Short-chain dehydrogenase/reductase SDR (ZMO0090) in Zymomonas mobilis

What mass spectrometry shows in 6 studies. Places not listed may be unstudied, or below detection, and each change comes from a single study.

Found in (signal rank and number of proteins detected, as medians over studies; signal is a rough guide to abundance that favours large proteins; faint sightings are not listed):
cultured cells — #210 of 1500 (6 studies, 160 to 370)

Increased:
cellobiose-adapted growth vs glucose growth — cell pellets of Zymomonas mobilis ZM4 expressing Caulobacter crescentus glycosyl hydrolase GH3 — 1.8-fold (n=3)
cellobiose-adapted growth vs glucose growth — extracellular fraction (culture supernatant) of Zymomonas mobilis ZM4 expressing Caulobacter crescentus glycosyl hydrolase GH3 — 1.6-fold (n=3)
sucrose-adapted growth vs glucose growth — extracellular fraction (culture supernatant) of Zymomonas mobilis ZM4 expressing Caulobacter crescentus glycosyl hydrolase GH3 — 1.5-fold (n=3)